## Uncharacterized protein (NKRF), Gallus gallus

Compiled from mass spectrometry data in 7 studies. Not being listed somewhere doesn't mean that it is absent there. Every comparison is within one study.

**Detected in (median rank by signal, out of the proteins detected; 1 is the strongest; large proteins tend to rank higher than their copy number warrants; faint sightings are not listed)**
• bursa of Fabricius (Gallus gallus with Reticuloendotheliosis virus); #1100 of 5600 (1 study)
• DT40 cells; #2100 of 5100 (2 studies, 1700 to 2500)
• midbrain; #2400 of 5800 (1 study)
• liver; #2600 of 5300 (1 study)
• chondrogenic micromass culture; #2800 of 5900 (1 study)

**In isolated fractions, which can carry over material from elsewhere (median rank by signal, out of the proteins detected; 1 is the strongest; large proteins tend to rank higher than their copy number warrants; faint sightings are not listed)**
• DT40 cells, chromatin; #430 of 4200 (1 study)

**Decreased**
• chondrogenic micromass cultures from chicken embryonic limb bud chondroprogenitor cells; day 15 vs day 1 of chondrogenic culture: 3.1× (n=3)
• chondrogenic micromass cultures from chicken embryonic limb bud chondroprogenitor cells; day 6 vs day 1 of chondrogenic culture: 2.5× (n=3)

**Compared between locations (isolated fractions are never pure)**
• Gallus gallus embryo cells; migrasomes (collagen) vs cell body: 1.7× lower (n=3)
• Gallus gallus embryo cells; migrasomes (trypsin) vs cell body: 1.9× lower (n=2)